# Sus scrofa Small ribosomal subunit protein uS14 (RPS29)

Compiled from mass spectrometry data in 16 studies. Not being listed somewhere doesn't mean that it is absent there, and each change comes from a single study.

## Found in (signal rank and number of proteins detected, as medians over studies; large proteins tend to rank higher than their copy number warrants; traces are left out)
pancreas [#340 of 6500 (2 studies, 280 to 410)]
muscle satellite cells [#470 of 2700 (1 study)]
liver [#580 of 3700 (2 studies, 270 to 890)]
IPEC-J2 cells (Sus scrofa with Salmonella enterica) [#990 of 2100 (1 study)]
skeletal muscle [#890 of 1400 (1 study)]
left ventricle [#1700 of 5000 (1 study)]
IPEC-J2 cells [#1100 of 2000 (1 study)]
airway leukocytes [#1200 of 2400 (1 study)]
right ventricle [#1800 of 5000 (1 study)]
right atrium [#1900 of 5200 (1 study)]
left atrium [#2100 of 5200 (1 study)]
lung lower lobe [#2100 of 3200 (1 study)]
longissimus dorsi muscle [#2700 of 5100 (1 study)]
pancreatic ductal organoids [#3600 of 8300 (1 study)]
cerebral cortex [#3000 of 4600 (1 study)]
pituitary gland [#4200 of 6400 (1 study)]

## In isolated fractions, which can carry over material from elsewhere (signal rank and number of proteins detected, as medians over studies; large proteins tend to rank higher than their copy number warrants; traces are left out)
liver, microsomes [#90 of 1800 (1 study)]

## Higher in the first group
adenohypophysis of 6-month-old pigs | GHR knockout vs wild type | 1.9x (n=4)